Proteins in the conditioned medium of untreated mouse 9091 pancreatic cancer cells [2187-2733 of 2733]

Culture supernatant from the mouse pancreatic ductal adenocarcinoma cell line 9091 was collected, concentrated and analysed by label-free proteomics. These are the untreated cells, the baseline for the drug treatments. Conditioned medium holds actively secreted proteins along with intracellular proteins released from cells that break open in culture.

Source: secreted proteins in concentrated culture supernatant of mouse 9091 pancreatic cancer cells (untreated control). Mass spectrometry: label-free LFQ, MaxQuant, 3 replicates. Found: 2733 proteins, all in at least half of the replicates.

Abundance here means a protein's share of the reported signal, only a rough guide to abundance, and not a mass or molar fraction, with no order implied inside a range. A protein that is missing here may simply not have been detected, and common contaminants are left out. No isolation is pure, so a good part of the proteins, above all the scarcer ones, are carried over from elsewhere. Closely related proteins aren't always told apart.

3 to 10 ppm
* 2900026A02Rik – RIKEN cDNA 2900026A02 gene
* Ablim1 – Actin-binding LIM protein 1
* Acot1 – Acyl-coenzyme A thioesterase 1
* Acss2 – Acetyl-coenzyme A synthetase, cytoplasmic
* Add2 – Beta-adducin
* Add3 – Gamma-adducin
* Adgrl2 – Adhesion G protein-coupled receptor L2
* Adi1 – Acireductone dioxygenase
* Ahcyl1 – S-adenosylhomocysteine hydrolase-like protein 1
* Akap1 – A-kinase anchor protein 1, mitochondrial
* Anpep – Aminopeptidase N
* Api5 – Apoptosis inhibitor 5
* Apod – Apolipoprotein D
* Appl2 – DCC-interacting protein 13-beta
* Aqr – RNA helicase aquarius
* Artn – Artemin
* Aspscr1 – Tether containing UBX domain for GLUT4
* Atp2a2 – Sarcoplasmic/endoplasmic reticulum calcium ATPase 2
* Atp6v1h – V-type proton ATPase subunit H
* B4galnt1 – Beta-1,4 N-acetylgalactosaminyltransferase 1
* Babam1 – BRISC and BRCA1-A complex member 1
* Bace1 – Beta-secretase 1
* BC024063 – Myocardial ischemic preconditioning up-regulated protein 1
* Bles03 – UPF0696 protein C11orf68 homolog
* Bmp2 – Bone morphogenetic protein 2
* Bola1 – BolA-like protein 1
* Camk2g – Calcium/calmodulin-dependent protein kinase type II subunit gamma
* Casp6 – Caspase-6
* Cbx1 – Chromobox protein homolog 1
* Cc2d1b – Coiled-coil and C2 domain-containing protein 1B
* Ccbe1 – Collagen and calcium-binding EGF domain-containing protein 1
* Ccdc25 – Coiled-coil domain-containing protein 25
* Ccdc43 – Coiled-coil domain-containing protein 43
* Ccdc80 – Coiled-coil domain-containing protein 80
* Ccn5 – CCN family member 5
* Cd276 – CD276 antigen
* Cdc16 – Cell division cycle protein 16 homolog
* Cdc5l – Cell division cycle 5-like protein
* Cdh11 – Cadherin-11
* Cdk11b – Cyclin-dependent kinase 11B
* Cdk2 – Cyclin-dependent kinase 2
* Cfi – Complement factor I
* Chchd2 – Coiled-coil-helix-coiled-coil-helix domain-containing protein 2
* Chi3l1 – Chitinase-3-like protein 1
* Chid1 – Chitinase domain-containing protein 1
* Chmp3 – Charged multivesicular body protein 3
* Chst15 – Carbohydrate sulfotransferase 15
* Cirbp – Cold-inducible RNA-binding protein
* Clasp1 – CLIP-associating protein 1
* Clec2d – C-type lectin domain family 2 member D
* Cnpy3 – Protein canopy homolog 3
* Commd4 – COMM domain-containing protein 4
* Commd8 – COMM domain-containing protein 8
* Coro7 – Coronin-7
* Cr1l – Complement component receptor 1-like protein
* Cryzl1 – Quinone oxidoreductase-like protein 1
* Csad – Cysteine sulfinic acid decarboxylase
* Csk – Tyrosine-protein kinase CSK
* Cstf1 – Cleavage stimulation factor subunit 1
* Cthrc1 – Collagen triple helix repeat-containing protein 1
* Cttnbp2nl – CTTNBP2 N-terminal-like protein
* Cul2 – Cullin-2
* Dctn3 – Dynactin subunit 3
* Dctpp1 – dCTP pyrophosphatase 1
* Ddr1 – Epithelial discoidin domain-containing receptor 1
* Ddx42 – ATP-dependent RNA helicase DDX42
* Dennd10 – DENN domain-containing protein 10
* Dera – Deoxyribose-phosphate aldolase
* Dglucy – D-glutamate cyclase, mitochondrial
* Dnaaf10 – Dynein axonemal assembly factor 10
* Dnajc24 – DnaJ homolog subfamily C member 24
* Dock1 – Dedicator of cytokinesis protein 1
* Dohh – Deoxyhypusine hydroxylase
* Dsc2 – Desmocollin-2
* Dsp – Desmoplakin
* Dusp3 – Dual specificity protein phosphatase 3
* Ecpas – Proteasome adapter and scaffold protein ECM29
* Edc4 – Enhancer of mRNA-decapping protein 4
* Ehbp1l1 – EH domain-binding protein 1-like protein 1
* Eif2b3 – Translation initiation factor eIF2B subunit gamma
* Eif2b5 – Translation initiation factor eIF2B subunit epsilon
* Eipr1 – EARP and GARP complex-interacting protein 1
* Enpp4 – Bis(5'-adenosyl)-triphosphatase enpp4
* Enpp5 – Ectonucleotide pyrophosphatase/phosphodiesterase family member 5
* Erbb2 – Receptor tyrosine-protein kinase erbB-2
* Erbin – Erbin
* Ethe1 – Persulfide dioxygenase ETHE1, mitochondrial
* Eva1c – Protein eva-1 homolog C
* Ewsr1 – RNA-binding protein EWS
* Exosc2 – Exosome complex component RRP4
* Exosc4 – Exosome complex component RRP41
* Exosc7 – Exosome complex exonuclease RRP42
* F10 – Coagulation factor X
* F13a1 – Coagulation factor XIII A chain
* Faf2 – FAS-associated factor 2
* Fam177a1 – Protein FAM177A1
* Fam20a – Pseudokinase FAM20A
* Fbl – rRNA 2'-O-methyltransferase fibrillarin
* Fcgrt – IgG receptor FcRn large subunit p51
* Fermt1 – Fermitin family homolog 1
* Filip1l – Filamin A-interacting protein 1-like
* Flot1 – Flotillin-1
* Flot2 – Flotillin-2
* Fnbp1l – Formin-binding protein 1-like
* Fxn – Frataxin, mitochondrial
* Fyb1 – FYN-binding protein 1
* Fzd2/Fzd7 – Frizzled-2
* Gale – UDP-glucose 4-epimerase
* Galk2 – N-acetylgalactosamine kinase
* Gamt – Guanidinoacetate N-methyltransferase
* Gapvd1 – GTPase-activating protein and VPS9 domain-containing protein 1
* Gdf11 – Growth/differentiation factor 11
* Gemin5 – Gem-associated protein 5
* Ggct – Gamma-glutamylcyclotransferase
* Ggps1 – Geranylgeranyl pyrophosphate synthase
* Gipc1 – PDZ domain-containing protein GIPC1
* Glrx – Glutaredoxin-1
* Gmds – GDP-mannose 4,6 dehydratase
* Gmppa – Mannose-1-phosphate guanylyltransferase regulatory subunit alpha
* Gna11/Gnaq – Guanine nucleotide-binding protein subunit alpha-11
* Gnl1 – Guanine nucleotide-binding protein-like 1
* Golgb1 – Golgin B1
* Gpx1 – Glutathione peroxidase 1
* Gsdmd – Gasdermin-D
* Guk1 – Guanylate kinase
* Gxylt2 – Glucoside xylosyltransferase 2
* Gyg1 – Glycogenin-1
* H2az2/H2az1 – Histone H2A.V
* H6pd – GDH/6PGL endoplasmic bifunctional protein
* Heatr3 – HEAT repeat-containing protein 3
* Hgfac – Hepatocyte growth factor activator serine protease
* Hid1 – Protein HID1
* Hint2 – Adenosine 5'-monophosphoramidase HINT2
* Hip1r – Huntingtin-interacting protein 1-related protein
* Hmbs – Porphobilinogen deaminase
* Hmgb3 – High mobility group protein B3
* Hsd17b12 – Very-long-chain 3-oxoacyl-CoA reductase
* Hspbp1 – Hsp70-binding protein 1
* Htatsf1 – 17S U2 SnRNP complex component HTATSF1
* Ifit3 – Interferon-induced protein with tetratricopeptide repeats 3
* Igdcc4 – Immunoglobulin superfamily DCC subclass member 4
* Impact – Protein IMPACT
* Ints6 – Integrator complex subunit 6
* Itga2 – Integrin alpha-2
* Itpr3 – Inositol 1,4,5-trisphosphate-gated calcium channel ITPR3
* Itsn1 – Intersectin-1
* Jmjd8 – JmjC domain-containing protein 8
* Khsrp – Far upstream element-binding protein 2
* Kif2a – Kinesin-like protein KIF2A
* Kifbp – KIF-binding protein
* Klk8 – Kallikrein-8
* Kremen1 – Kremen protein 1
* Larp4 – La-related protein 4
* Larp4b – La-related protein 4B
* Lgalsl – Galectin-related protein
* Lnpk – Endoplasmic reticulum junction formation protein lunapark
* Lox – Protein-lysine 6-oxidase
* Loxl3 – Lysyl oxidase homolog 3
* Lrig2 – Leucine-rich repeats and immunoglobulin-like domains protein 2
* Lrpprc – Leucine-rich PPR motif-containing protein, mitochondrial
* Lrrc20 – Leucine-rich repeat-containing protein 20
* Lrrfip2 – Leucine-rich repeat flightless-interacting protein 2
* Lsm1 – U6 snRNA-associated Sm-like protein LSm1
* Luc7l2 – Putative RNA-binding protein Luc7-like 2
* Luc7l3 – Luc7-like protein 3
* Map4k4 – Mitogen-activated protein kinase kinase kinase kinase 4
* Mapre2 – Microtubule-associated protein RP/EB family member 2
* Marcksl1 – MARCKS-related protein
* Mat2b – Methionine adenosyltransferase 2 subunit beta
* Matn3 – Matrilin-3
* Mbnl1/Mbnl2 – Muscleblind-like protein 1
* Mcfd2 – Multiple coagulation factor deficiency protein 2 homolog
* Mcm3 – DNA replication licensing factor MCM3
* Mcm4 – DNA replication licensing factor MCM4
* Mcmbp – Mini-chromosome maintenance complex-binding protein
* Mcrip1 – Mapk-regulated corepressor-interacting protein 1
* Mdp1 – Magnesium-dependent phosphatase 1
* Meltf – Melanotransferrin
* Mertk – Tyrosine-protein kinase Mer
* Mettl3 – N(6)-adenosine-methyltransferase catalytic subunit METTL3
* Mgat1 – Alpha-1,3-mannosyl-glycoprotein 2-beta-N-acetylglucosaminyltransferase
* Mill2 – MHC class I-like protein MILL2
* Mlec – Malectin
* Mmp15 – Matrix metalloproteinase-15
* Mms19 – MMS19 nucleotide excision repair protein homolog
* Mrto4 – mRNA turnover protein 4 homolog
* Msra – Mitochondrial peptide methionine sulfoxide reductase
* Mta2 – Metastasis-associated protein MTA2
* Mthfd1l – Monofunctional C1-tetrahydrofolate synthase, mitochondrial
* Mthfd2 – Bifunctional methylenetetrahydrofolate dehydrogenase/cyclohydrolase, mitochondrial
* Mtmr2 – Phosphatidylinositol-3,5-bisphosphate 3-phosphatase MTMR2
* Mtrex – Exosome RNA helicase MTR4
* Mvd – Diphosphomevalonate decarboxylase
* Myl6b – Myosin light chain 6B
* Myo1b – Unconventional myosin-Ib
* Myo1d – Unconventional myosin-Id
* Nadk – NAD kinase
* Nat2 – Arylamine N-acetyltransferase 2
* Ncapd2 – Condensin complex subunit 1
* Ncapg – Non-SMC condensin I complex, subunit G
* Nck1 – SH2/SH3 adapter protein Nck1
* Ndufab1 – Acyl carrier protein, mitochondrial
* Nek7 – Serine/threonine-protein kinase Nek7
* Nek9 – Serine/threonine-protein kinase Nek9
* Nfu1 – NFU1 iron-sulfur cluster scaffold homolog, mitochondrial
* Nipsnap3b – Protein NipSnap homolog 3B
* Nmral1 – NmrA-like family domain-containing protein 1
* Nop58 – Nucleolar protein 58
* Npc1 – NPC intracellular cholesterol transporter 1
* Npdc1 – Neural proliferation differentiation and control protein 1
* Nsdhl – Sterol-4-alpha-carboxylate 3-dehydrogenase, decarboxylating
* Nt5c3a – Cytosolic 5'-nucleotidase 3A
* Nudt4/Nudt11/Nudt10 – Diphosphoinositol polyphosphate phosphohydrolase 2
* Nup214 – Nuclear pore complex protein Nup214
* Ociad1 – OCIA domain-containing protein 1
* Oplah – 5-oxoprolinase
* Osbpl3 – Oxysterol-binding protein-related protein 3
* P2rx4 – P2X purinoceptor 4
* P3h1 – Prolyl 3-hydroxylase 1
* Pacsin3 – Protein kinase C and casein kinase II substrate protein 3
* Papss1 – Bifunctional 3'-phosphoadenosine 5'-phosphosulfate synthase 1
* Pcdhgc5 – Protocadherin gamma-C5
* Pcnp – PEST proteolytic signal-containing nuclear protein
* Pcyt2 – Ethanolamine-phosphate cytidylyltransferase
* Pdcd6 – Programmed cell death protein 6
* Pde12 – 2',5'-phosphodiesterase 12
* Pdgfd – Platelet-derived growth factor D
* Pes1 – Pescadillo homolog
* Phactr4 – Phosphatase and actin regulator 4
* Pip4k2a – Phosphatidylinositol 5-phosphate 4-kinase type-2 alpha
* Pla2g4a – Cytosolic phospholipase A2
* Plekhf2 – Pleckstrin homology domain-containing family F member 2
* Plpp1 – Phospholipid phosphatase 1
* Plxdc2 – Plexin domain-containing protein 2
* Pml – Protein PML
* Podxl – Podocalyxin
* Poglut3 – Protein O-glucosyltransferase 3
* Polr2h – DNA-directed RNA polymerases I, II, and III subunit RPABC3
* Ppie – Peptidyl-prolyl cis-trans isomerase E
* Ppm1f – Protein phosphatase 1F
* Ppp1r12c – Protein phosphatase 1 regulatory subunit 12C
* Ppp1r9b – Neurabin-2
* Ppp2r1b – Serine/threonine-protein phosphatase 2A 65 kDa regulatory subunit A beta isoform
* Ppp4r2 – Serine/threonine-protein phosphatase 4 regulatory subunit 2
* Prelp – Prolargin
* Prpf38a – Pre-mRNA-splicing factor 38A
* Prpsap2 – Phosphoribosyl pyrophosphate synthase-associated protein 2
* Prss22 – Brain-specific serine protease 4
* Psmg4 – Proteasome assembly chaperone 4
* Pter – N-acetyltaurine hydrolase
* Ptgr2 – Prostaglandin reductase 2
* Ptgs1 – Prostaglandin G/H synthase 1
* Ptp4a2/Ptp4a1 – Protein tyrosine phosphatase type IVA 2
* Ptpn13 – Tyrosine-protein phosphatase non-receptor type 13
* Ptprf – Receptor-type tyrosine-protein phosphatase F
* Pycard – Apoptosis-associated speck-like protein containing a CARD
* Q8C3W1 – Uncharacterized protein C1orf198 homolog
* Qtrt2 – Queuine tRNA-ribosyltransferase accessory subunit 2
* Rab11fip5 – Rab11 family-interacting protein 5
* Rab18 – Ras-related protein Rab-18
* Rab31/Rab22a – Ras-related protein Rab-31
* Rab34 – Ras-related protein Rab-34
* Rab35 – Ras-related protein Rab-35
* Rab8a – Ras-related protein Rab-8A
* Rabepk – Rab9 effector protein with kelch motifs
* Rabggtb – Geranylgeranyl transferase type-2 subunit beta
* Rabif – Guanine nucleotide exchange factor MSS4
* Raly – RNA-binding protein Raly
* Ranbp2 – E3 SUMO-protein ligase RanBP2
* Rbpj – Recombining binding protein suppressor of hairless
* Rfk – Riboflavin kinase
* Rgn – Regucalcin
* Ripk1 – Receptor-interacting serine/threonine-protein kinase 1
* Rpap3 – RNA polymerase II-associated protein 3
* Rpl22l1 – Ribosomal protein eL22-like 1
* Rpl37a – Large ribosomal subunit protein eL43
* Rps6ka3 – Ribosomal protein S6 kinase alpha-3
* Rps6kb1/Rps6kb2 – Ribosomal protein S6 kinase beta-1
* Rufy1 – RUN and FYVE domain-containing protein 1
* Scaf11 – SR-related CTD-associated factor 11
* Scly – Selenocysteine lyase
* Sdsl – Serine dehydratase-like
* Sec23ip – SEC23-interacting protein
* Sec24b – SEC24 homolog B, COPII coat complex component
* Sema4d – Semaphorin-4D
* Septin10 – Septin-10
* Serf2/Serf1 – Small EDRK-rich factor 2
* Serpina3k – Serine protease inhibitor A3K
* Setd7 – Histone-lysine N-methyltransferase SETD7
* Sf3a2 – Splicing factor 3A subunit 2
* Sfrp1 – Secreted frizzled-related protein 1
* Shc1 – SHC-transforming protein 1
* Sipa1l1 – Signal-induced proliferation-associated 1-like protein 1
* Sirt5 – NAD-dependent protein deacylase sirtuin-5, mitochondrial
* Skic2 – Superkiller complex protein 2
* Skic3 – Superkiller complex protein 3
* Slc12a7 – Solute carrier family 12 member 7
* Slc7a1 – High affinity cationic amino acid transporter 1
* Slmap – Sarcolemmal membrane-associated protein
* Sltm – SAFB-like transcription modulator
* Smap – Small acidic protein
* Smap1 – Stromal membrane-associated protein 1
* Smc2 – Structural maintenance of chromosomes protein 2
* Smndc1 – Survival of motor neuron-related-splicing factor 30
* Smpdl3a – Cyclic GMP-AMP phosphodiesterase SMPDL3A
* Snrpa1 – U2 small nuclear ribonucleoprotein A'
* Snrpb2 – U2 small nuclear ribonucleoprotein B''
* Snrpe – Small nuclear ribonucleoprotein E
* Sntb2 – Beta-2-syntrophin
* Snu13 – NHP2-like protein 1
* Sos1 – Son of sevenless homolog 1
* Spg21 – Maspardin
* Spon2 – Spondin-2
* Srp68 – Signal recognition particle subunit SRP68
* Srpk2/Srpk3 – SRSF protein kinase 2
* Srrm2 – Serine/arginine repetitive matrix protein 2
* Srrt – Serrate RNA effector molecule homolog
* Srsf9 – Serine/arginine-rich splicing factor 9
* Ssbp1 – Single-stranded DNA-binding protein, mitochondrial
* St14 – Suppressor of tumorigenicity 14 protein homolog
* St3gal2 – CMP-N-acetylneuraminate-beta-galactosamide-alpha-2,3-sialyltransferase 2
* St3gal4 – CMP-N-acetylneuraminate-beta-galactosamide-alpha-2,3-sialyltransferase 4
* Stam2 – Signal transducing adapter molecule 2
* Stx6 – Syntaxin-6
* Suclg1 – Succinate--CoA ligase [ADP/GDP-forming] subunit alpha, mitochondrial
* Suclg2 – Succinate--CoA ligase [GDP-forming] subunit beta, mitochondrial
* Sult1c2 – Sulfotransferase 1C2
* Sumf1 – Formylglycine-generating enzyme
* Sumf2 – Inactive C-alpha-formylglycine-generating enzyme 2
* Tab1 – TGF-beta-activated kinase 1 and MAP3K7-binding protein 1
* Tax1bp3 – Tax1-binding protein 3
* Tbc1d10b – TBC1 domain family member 10B
* Tgfb3 – Transforming growth factor beta-3 proprotein
* Tgfbr2 – TGF-beta receptor type-2
* Tgtp1/Tgtp2 – T-cell-specific guanine nucleotide triphosphate-binding protein 1
* Thoc1 – THO complex subunit 1
* Thsd7a – Thrombospondin type-1 domain-containing protein 7A
* Thtpa – Thiamine-triphosphatase
* Timm8b – Mitochondrial import inner membrane translocase subunit Tim8 B
* Tm7sf3 – Transmembrane 7 superfamily member 3
* Tmem119 – Transmembrane protein 119
* Tmem132a – Transmembrane protein 132A
* Tmem237 – Transmembrane protein 237
* Tnfrsf11a – Tumor necrosis factor receptor superfamily member 11A
* Tor1aip1 – Torsin-1A-interacting protein 1
* Tpmt – Thiopurine S-methyltransferase
* Tpst1 – Protein-tyrosine sulfotransferase 1
* Trmt5 – tRNA (guanine(37)-N(1))-methyltransferase
* Tsg101 – Tumor susceptibility gene 101 protein
* Tspan8 – Tetraspanin-8
* Ttc39b – Tetratricopeptide repeat protein 39B
* Txndc16 – Thioredoxin domain-containing protein 16
* Txndc9 – Thioredoxin domain-containing protein 9
* Tyro3 – Tyrosine-protein kinase receptor TYRO3
* Uba5 – Ubiquitin-like modifier-activating enzyme 5
* Ubap2 – Ubiquitin-associated protein 2
* Ube2a – Ubiquitin-conjugating enzyme E2 A
* Ube2o – (E3-independent) E2 ubiquitin-conjugating enzyme UBE2O
* Ube4b – Ubiquitin conjugation factor E4 B
* Ublcp1 – Ubiquitin-like domain-containing CTD phosphatase 1
* Upf1 – Regulator of nonsense transcripts 1
* Usp10 – Ubiquitin carboxyl-terminal hydrolase 10
* Usp4 – Ubiquitin carboxyl-terminal hydrolase 4
* Usp8 – Ubiquitin carboxyl-terminal hydrolase 8
* Vdac2 – Non-selective voltage-gated ion channel VDAC2
* Vegfc – Vascular endothelial growth factor C
* Vps45 – Vacuolar protein sorting-associated protein 45
* Vps4b – Vacuolar protein sorting-associated protein 4B
* Vta1 – Vacuolar protein sorting-associated protein VTA1 homolog
* Washc1 – WASH complex subunit 1
* Washc5 – WASH complex subunit 5
* Wasl – Actin nucleation-promoting factor WASL
* Wdr26 – WD repeat-containing protein 26
* Wdr54 – WD repeat-containing protein 54
* Xpo7 – Exportin-7
* Xylt2 – Xylosyltransferase 2
* Ythdf3 – YTH domain-containing family protein 3
* Zc3h15 – Zinc finger CCCH domain-containing protein 15
* Znf207 – BUB3-interacting and GLEBS motif-containing protein ZNF207
* Zw10 – Centromere/kinetochore protein zw10 homolog

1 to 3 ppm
* Acap2 – Arf-GAP with coiled-coil, ANK repeat and PH domain-containing protein 2
* Acy3 – N-acyl-aromatic-L-amino acid amidohydrolase (carboxylate-forming)
* Adrm1 – Proteasomal ubiquitin receptor ADRM1
* Ahctf1 – Protein ELYS
* Ak3 – GTP:AMP phosphotransferase AK3, mitochondrial
* Akr1c13 – Aldo-keto reductase family 1 member C13
* Aldoc – Fructose-bisphosphate aldolase C
* Anapc4 – Anaphase-promoting complex subunit 4
* Angpt1 – Angiopoietin-1
* Ankrd28 – Serine/threonine-protein phosphatase 6 regulatory ankyrin repeat subunit A
* Anxa13 – Annexin A13
* Apobr – Apolipoprotein B receptor
* Arhgef12 – Rho guanine nucleotide exchange factor 12
* Asap1 – Arf-GAP with SH3 domain, ANK repeat and PH domain-containing protein 1
* Asdurf – Asnsd1 upstream reading frame
* Ash2l – Set1/Ash2 histone methyltransferase complex subunit ASH2
* Asph – Aspartyl/asparaginyl beta-hydroxylase
* Atp1b1 – Sodium/potassium-transporting ATPase subunit beta-1
* Babam2 – BRISC and BRCA1-A complex member 2
* Baiap2l1 – BAR/IMD domain-containing adapter protein 2-like 1
* Bccip – BRCA2 and CDKN1A-interacting protein
* Bub3 – Mitotic checkpoint protein BUB3
* Carnmt1 – Carnosine N-methyltransferase
* Cbr1 – Carbonyl reductase [NADPH] 1
* Ccdc93 – Coiled-coil domain-containing protein 93
* Cdk5 – Cyclin-dependent kinase 5
* Cep104 – Centrosomal protein of 104 kDa
* Chp1 – Calcineurin B homologous protein 1
* Col12a1 – Collagen alpha-1(XII) chain
* Commd1 – COMM domain-containing protein 1
* Cpsf6 – Cleavage and polyadenylation specificity factor subunit 6
* Csnk1a1 – Casein kinase I isoform alpha
* Csnk1d – Casein kinase I isoform delta
* Cul4b – Cullin-4B
* Cwc15 – Spliceosome-associated protein CWC15 homolog
* Cyth2/Cyth1 – Cytohesin-2
* Dab2 – Disabled homolog 2
* Dcn – Decorin
* Dcp1a – mRNA-decapping enzyme 1A
* Ddx19a – ATP-dependent RNA helicase DDX19A
* Dennd4c – DENN domain-containing protein 4C
* Dlg3 – Disks large homolog 3
* Drg2 – Developmentally-regulated GTP-binding protein 2
* Dtnb – Dystrobrevin beta
* Dtymk – Thymidylate kinase
* Ech1 – Delta(3,5)-Delta(2,4)-dienoyl-CoA isomerase, mitochondrial
* Echdc1 – Ethylmalonyl-CoA decarboxylase
* Eef1akmt1 – EEF1A lysine methyltransferase 1
* Eef1e1 – Eukaryotic translation elongation factor 1 epsilon-1
* Eif2b1 – Translation initiation factor eIF2B subunit alpha
* Eny2 – Transcription and mRNA export factor ENY2
* Erf – ETS domain-containing transcription factor ERF
* Eri3 – ERI1 exoribonuclease 3
* F2r – Proteinase-activated receptor 1
* Faim – Fas apoptotic inhibitory molecule 1
* Fam114a2 – Protein FAM114A2
* Fmod – Fibromodulin
* Fubp1 – Far upstream element-binding protein 1
* Ggact – Gamma-glutamylaminecyclotransferase
* Gigyf2 – GRB10-interacting GYF protein 2
* Gstz1 – Maleylacetoacetate isomerase
* Heatr5a – HEAT repeat-containing protein 5A
* Hsd17b8 – (3R)-3-hydroxyacyl-CoA dehydrogenase
* Htra2 – Serine protease HTRA2, mitochondrial
* Ifit2 – Interferon-induced protein with tetratricopeptide repeats 2
* Ifrd1 – Interferon-related developmental regulator 1
* Inafm2 – InaF motif containing 2
* Ints1 – Integrator complex subunit 1
* Ipo8 – Importin-8
* Islr – Immunoglobulin superfamily containing leucine-rich repeat protein
* Kcmf1 – E3 ubiquitin-protein ligase KCMF1
* Kdm1a – Lysine-specific histone demethylase 1A
* Kpna1 – Importin subunit alpha-5
* Loxl2 – Lysyl oxidase homolog 2
* Lsm12 – Protein LSM12
* Maged1 – Melanoma-associated antigen D1
* Magi1 – Membrane-associated guanylate kinase, WW and PDZ domain-containing protein 1
* Mccc1 – Methylcrotonoyl-CoA carboxylase subunit alpha, mitochondrial
* Mcm5 – DNA replication licensing factor MCM5
* Mcm7 – DNA replication licensing factor MCM7
* Mgat4b – Alpha-1,3-mannosyl-glycoprotein 4-beta-N-acetylglucosaminyltransferase B
* Mindy2 – Ubiquitin carboxyl-terminal hydrolase MINDY-2
* Mlst8 – Target of rapamycin complex subunit LST8
* Mrpl12 – Large ribosomal subunit protein bL12m
* Msrb3 – Methionine-R-sulfoxide reductase B3, mitochondrial
* Mthfr – Methylenetetrahydrofolate reductase (NADPH)
* Mvk – Mevalonate kinase
* Myef2 – Myelin expression factor 2
* Ncdn – Neurochondrin
* Nectin3 – Nectin-3
* Negr1 – Neuronal growth regulator 1
* Nemf – Ribosome quality control complex subunit NEMF
* Nsmaf – Protein FAN
* Ntaq1 – Protein N-terminal glutamine amidohydrolase
* Nubp1 – Cytosolic Fe-S cluster assembly factor NUBP1
* Nup43 – Nucleoporin Nup43
* Ogdh – 2-oxoglutarate dehydrogenase complex component E1
* P4ha2 – Prolyl 4-hydroxylase subunit alpha-2
* Pacs1 – Phosphofurin acidic cluster sorting protein 1
* Pbk – Lymphokine-activated killer T-cell-originated protein kinase
* Pcca – Propionyl-CoA carboxylase alpha chain, mitochondrial
* Pex14 – Peroxisomal membrane protein PEX14
* Pfn2 – Profilin-2
* Pggt1b – Geranylgeranyl transferase type-1 subunit beta
* Pgk2 – Phosphoglycerate kinase 2
* Plcb1 – 1-phosphatidylinositol 4,5-bisphosphate phosphodiesterase beta-1
* Plxna2/Plxna4 – Plexin-A2
* Pomk – Protein O-mannose kinase
* Ppl – Periplakin
* Psmg3 – Proteasome assembly chaperone 3
* Ptgr3 – Prostaglandin reductase-3
* Ptprj – Receptor-type tyrosine-protein phosphatase eta
* Pus10 – tRNA pseudouridine synthase Pus10
* Rab32 – Ras-related protein Rab-32
* Rabl6 – Rab-like protein 6
* Rbm39 – RNA-binding protein 39
* Rpe – Ribulose-phosphate 3-epimerase
* Samd4b – Protein Smaug homolog 2
* Scp2 – Sterol carrier protein 2
* Sec16a – Protein transport protein Sec16A
* Sec62 – Translocation protein SEC62
* Sema6a – Semaphorin-6A
* Septin6 – Septin-6
* Sf1 – Splicing factor 1
* Smc4 – Structural maintenance of chromosomes protein 4
* Snap23/Snap25 – Synaptosomal-associated protein 23
* Snap29 – Synaptosomal-associated protein 29
* Snx18 – Sorting nexin-18
* Sord – Sorbitol dehydrogenase
* Spn – Leukosialin
* Spring1 – SREBP regulating gene protein
* St3gal5 – Lactosylceramide alpha-2,3-sialyltransferase
* Stx8 – Syntaxin-8
* Stxbp2 – Syntaxin-binding protein 2
* Tbc1d1 – TBC1 domain family member 1
* Tbc1d13 – TBC1 domain family member 13
* Tenm4 – Teneurin-4
* Tial1 – Nucleolysin TIAR
* Tmem9b – Transmembrane protein 9B
* Tmx3 – Protein disulfide-isomerase TMX3
* Tnfaip8 – Tumor necrosis factor alpha-induced protein 8
* Tnfrsf10b – Tumor necrosis factor receptor superfamily member 10B
* Tom1l1 – TOM1-like protein 1
* Tomm70 – Mitochondrial import receptor subunit TOM70
* Trim56 – E3 ubiquitin-protein ligase TRIM56
* Trir – Telomerase RNA component interacting RNase
* Ubl5 – Ubiquitin-like protein 5
* Ubp1 – Upstream-binding protein 1
* Ubr1 – E3 ubiquitin-protein ligase UBR1
* Ubr2 – E3 ubiquitin-protein ligase UBR2
* Uck2 – Uridine-cytidine kinase 2
* Vil1 – Villin-1
* Vill – Villin-like protein
* Wdr11 – WD repeat-containing protein 11
* Zc2hc1a – Zinc finger C2HC domain-containing protein 1A
* Zc3h18 – Zinc finger CCCH domain-containing protein 18
* Zc3hav1 – Zinc finger CCCH-type antiviral protein 1

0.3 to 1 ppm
* Aldh18a1 – Delta-1-pyrroline-5-carboxylate synthase
* Chpf2 – Hexosyltransferase
* Cnot9 – CCR4-NOT transcription complex subunit 9
* Creb1/Crem – Cyclic AMP-responsive element-binding protein 1
* Cux1 – Homeobox protein cut-like 1
* Krt7 – Keratin, type II cytoskeletal 7
* Mgat5 – Alpha-1,6-mannosylglycoprotein 6-beta-N-acetylglucosaminyltransferase A
* Pccb – Propionyl-CoA carboxylase beta chain, mitochondrial
* Ppp2r5e – Serine/threonine-protein phosphatase 2A 56 kDa regulatory subunit epsilon isoform
* Tbc1d15 – TBC1 domain family member 15